Title: OSJNBb0031B09.22, lycopene beta-cyclase in Oryza sativa

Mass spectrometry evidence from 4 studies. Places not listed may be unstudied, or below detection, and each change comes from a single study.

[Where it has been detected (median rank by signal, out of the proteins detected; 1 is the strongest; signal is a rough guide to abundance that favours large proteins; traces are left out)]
leaf  rank 2700 of 7800 (3 studies, 1400 to 3500)
seedling  rank 2700 of 4200 (1 study)

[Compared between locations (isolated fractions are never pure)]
seed vs leaf [Oryza sativa]: 6-fold lower (n=3)